# Proteins released by trypsin shaving of intact Streptococcus pneumoniae strain CCUG 17113 cells

Streptococcus pneumoniae strain CCUG 17113, a clinical isolate held in a public culture collection, was grown on horse-blood agar to stationary phase, washed and immobilized as intact cells in a flow-cell. A brief trypsin treatment cleaved peptides from proteins exposed on the cell surface, and these peptides were identified by LC-MS/MS against the strain's own predicted proteome. The aim of such surface-shaving is to catalogue accessible proteins that could serve as species biomarkers, diagnostic targets or vaccine antigens.

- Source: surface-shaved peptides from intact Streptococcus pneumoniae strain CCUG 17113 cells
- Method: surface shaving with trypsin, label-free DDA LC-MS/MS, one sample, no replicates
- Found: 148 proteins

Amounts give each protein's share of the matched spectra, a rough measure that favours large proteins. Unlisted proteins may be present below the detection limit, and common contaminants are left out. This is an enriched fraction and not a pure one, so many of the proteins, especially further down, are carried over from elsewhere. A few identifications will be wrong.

pbcA (C3-binding protein): 20%; GM539_03465 (DUF4982 domain-containing protein): 5.7%; GM537_07505 (YSIRK-type signal peptide-containing protein): 4.5%; GM544_03875 (Family 20 glycosylhydrolase): 4.1%; strH_3 (Beta-N-acetylhexosaminidase): 3.7%; A0A1W6AZ83 (PspA): 3.4%; tuf (Elongation factor Tu): 3.3%; spxB (Pyruvate oxidase): 3%; rplE (Large ribosomal subunit protein uL5): 2.3%; AZJ70_00915 (LPXTG cell wall anchor domain-containing protein): 1.5%; GM539_08930 (YSIRK-type signal peptide-containing protein): 1.4%; A5N45_02765 (30S ribosomal protein S1): 1.3%; ftsZ (Cell division protein FtsZ): 1.3%; eno (Enolase): 1.3%; rpsC (Small ribosomal subunit protein uS3): 1.2%; rpsB (Small ribosomal subunit protein uS2): 1.1%; SAMEA3172912_00366 (Stress response regulator gls24 homolog): 1.1%; dnaK (Chaperone protein DnaK): 1.1%; pgk (Phosphoglycerate kinase): 1%; tmpC (BMP family ABC transporter substrate-binding protein): 1%; rplB (Large ribosomal subunit protein uL2): 1%; rpsL (Small ribosomal subunit protein uS12): 1%; gapA (Glyceraldehyde-3-phosphate dehydrogenase): 1%; pgk_1 (Phosphoglycerate kinase,Phosphoglycerate kinase,phosphoglycerate kinase,3-phosphoglycerate kinase,Phosphoglycerate kinase): 0.93%; SAMEA3206931_02029 (CHAP domain-containing protein): 0.93%; fbaA (Fructose-bisphosphate aldolase): 0.85%; rpsE (Small ribosomal subunit protein uS5): 0.85%.
GM539_10345 (S8 family serine peptidase): 0.8%; rpoB (DNA-directed RNA polymerase subunit beta): 0.74%; rl1 (Large ribosomal subunit protein uL1): 0.72%; pulA (pullulanase): 0.61%; rplV (50S ribosomal protein L22): 0.61%; mltG (Endolytic murein transglycosylase): 0.61%; fusA (Elongation factor G): 0.58%; SPRM200_0325 (YSIRK_signal domain protein): 0.56%; rplJ (Large ribosomal subunit protein uL10): 0.56%; trx (Thioredoxin): 0.56%; rplD (Large ribosomal subunit protein uL4): 0.53%; tig (Trigger factor): 0.53%; infB (Translation initiation factor IF-2): 0.53%; pyk (Pyruvate kinase): 0.53%; rpsK (Small ribosomal subunit protein uS11): 0.48%; hupB (DNA-binding protein HU): 0.48%; rpsJ (Small ribosomal subunit protein uS10): 0.48%; phtA (Pneumococcal histidine triad protein A/D): 0.45%; rpmA (Large ribosomal subunit protein bL27): 0.45%; pspA (Pneumococcal surface protein A): 0.42%; greA (Transcription elongation factor GreA): 0.42%; A5N45_04510 (DUF3042 domain-containing protein): 0.42%; nanA (Sialidase A): 0.4%; lacD (Tagatose 1,6-diphosphate aldolase): 0.4%; malX (Maltodextrin-binding protein): 0.37%; pbp1A (Penicillin-binding protein 1A): 0.34%; ERS019486_01621 (Iron-sulfur cluster assembly protein SufB): 0.34%.
lctO (L-lactate oxidase): 0.34%; raiA (Ribosome hibernation promoting factor): 0.34%; guaB (Inosine-5'-monophosphate dehydrogenase): 0.32%; ftsH (ATP-dependent zinc metalloprotease FtsH): 0.32%; pfbA (Multi-ligand-binding adhesin PfbA): 0.32%; rpsN (Small ribosomal subunit protein uS14): 0.32%; iga_1 (Immunoglobulin A1 protease): 0.32%; glmS (Glutamine--fructose-6-phosphate aminotransferase [isomerizing]): 0.32%; ldhA (L-lactate dehydrogenase): 0.29%; GM540_09240 (glucosamine-6-phosphate deaminase): 0.29%; rplN (Large ribosomal subunit protein uL14): 0.29%; rplW (Large ribosomal subunit protein uL23): 0.27%; rplK (Large ribosomal subunit protein uL11): 0.27%; ftsA (Cell division protein FtsA): 0.27%; secA (Protein translocase subunit SecA): 0.27%; rpsG (Small ribosomal subunit protein uS7): 0.27%; yccU (CoA-binding protein): 0.24%; A5N45_01480 (Histidine motif-containing protein): 0.24%; GM540_12930 (Fe-S cluster assembly protein SufD): 0.24%; rpoC (DNA-directed RNA polymerase subunit beta'): 0.24%; rpsM (Small ribosomal subunit protein uS13): 0.21%; glyA (Serine hydroxymethyltransferase): 0.21%; ERS019209_00218 (Acyl-CoA cholesterol acyltransferase): 0.21%; groL (Chaperonin GroEL): 0.21%; rplQ (Large ribosomal subunit protein bL17): 0.21%; gpmA_1 (2,3-bisphosphoglycerate-dependent phosphoglycerate mutase): 0.21%; proS (Proline--tRNA ligase): 0.21%.
rplO (Large ribosomal subunit protein uL15): 0.21%; rpmE (Large ribosomal subunit protein bL31B): 0.21%; GM540_08765 (DNA-directed RNA polymerase subunit alpha): 0.19%; gltX (Glutamate--tRNA ligase): 0.19%; GM536_03385 (DUF4982 domain-containing protein): 0.19%; lytC (Choline binding-anchored murein hydrolase LytC): 0.19%; sepF (Cell division protein SepF): 0.19%; pcp_2 (Pyrrolidone-carboxylate peptidase): 0.19%; sigA (RNA polymerase sigma factor SigA): 0.19%; typA (Large ribosomal subunit assembly factor BipA): 0.19%; GM540_10260 (Small ribosomal subunit protein bS20): 0.19%; AZJ70_03820 (PTS system lactose-specific EIICB component): 0.19%; A5N45_03100 (DAK2 domain-containing protein): 0.19%; yidC (Membrane protein insertase YidC): 0.19%; cbpJ_3 (6-phosphogluconate dehydrogenase, decarboxylating): 0.16%; GM536_04805 (DivIVA domain-containing protein): 0.16%; rplM (Large ribosomal subunit protein uL13): 0.16%; clpE (ATP-dependent Clp protease, ATP-binding subunit): 0.16%; GM543_04460 (LysM peptidoglycan-binding domain-containing protein): 0.16%; rpsF (Small ribosomal subunit protein bS6): 0.16%; rpsR (Small ribosomal subunit protein bS18): 0.16%; yebC (Probable transcriptional regulatory protein SAMEA3381414_01704): 0.16%; GM544_05910 (FAD-containing oxidoreductase): 0.16%; rpiL (Large ribosomal subunit protein bL12): 0.16%; iga_2 (Immunoglobulin A1 protease): 0.13%; glgC (Glucose-1-phosphate adenylyltransferase): 0.13%; tsf (Elongation factor Ts): 0.13%.
rpsI (Small ribosomal subunit protein uS9): 0.13%; SAMEA2796747_00900 (Membrane-fusion protein): 0.13%; AZK02_09500 (Amino acid ABC transporter substrate-binding protein): 0.13%; GM539_03395 (LPXTG cell wall anchor domain-containing protein): 0.13%; glmM (Phosphoglucosamine mutase): 0.13%; GM536_07845 (YSIRK-type signal peptide-containing protein): 0.13%; fruA (PTS system, fructose specific IIBC component): 0.13%; ptsP (Phosphoenolpyruvate-protein phosphotransferase): 0.13%; qmcA (SPFH domain-containing protein): 0.13%; pbp2a (Penicillin-binding protein 2a): 0.13%; glgD (Glucose-1-phosphate adenylyltransferase subunit GlgD): 0.11%; pepO (Peptidase M13 superfamily): 0.11%; recA (Protein RecA): 0.11%; cap3C (UTP--glucose-1-phosphate uridylyltransferase): 0.11%; pyrH (Uridylate kinase): 0.11%; serS (Serine--tRNA ligase): 0.11%; rny (Ribonuclease Y): 0.11%; nrdR (Transcriptional repressor NrdR): 0.11%; rpsD (Small ribosomal subunit protein uS4): 0.11%; trxA_1 (Thioredoxin reductase): 0.11%; clpP (ATP-dependent Clp protease proteolytic subunit): 0.11%; upp (Uracil phosphoribosyltransferase): 0.11%; rplC (Large ribosomal subunit protein uL3): 0.11%; nox (NADH oxidase): 0.11%; tkt (Transketolase): 0.11%; asnA (Aspartate--ammonia ligase): 0.11%; rplI (Large ribosomal subunit protein bL9): 0.11%.
accC (Biotin carboxylase): 0.08%; prsA (Foldase protein PrsA): 0.08%; guaA (GMP synthase [glutamine-hydrolyzing]): 0.08%; GM540_04545 (Pur operon repressor): 0.08%; hpdB (Formate acetyltransferase 3): 0.08%; gatA (Glutamyl-tRNA(Gln) amidotransferase subunit A): 0.08%; lacB-2 (Galactose-6-phosphate isomerase subunit LacB): 0.08%; adh (Alcohol dehydrogenase): 0.08%; AZJ28_02115 (ATP-dependent Clp protease ATP-binding subunit): 0.08%; rplU (Large ribosomal subunit protein bL21): 0.08%; ppc (Phosphoenolpyruvate carboxylase): 0.08%; rpsQ (Small ribosomal subunit protein uS17): 0.08%; murM (MurM): 0.08%.

The values are each protein's percentage share of the total signal, not absolute amounts. The top of the list is led by the C3-binding protein (CbpA/PspC), which is far ahead of the rest, and by cell-wall-anchored virulence factors such as PspA and the surface glycosidases StrH and other family 20 glycosyl hydrolases. Lower down are sialidase NanA, pullulanase and histidine triad protein PhtA/D. Many classic cytoplasmic proteins also appear, such as ribosomal proteins, elongation factor Tu, enolase, GAPDH and DnaK. Several of these are known 'moonlighting' proteins on the pneumococcal surface, but some signal probably comes from lysed cells, so not every protein listed should be taken as surface-exposed.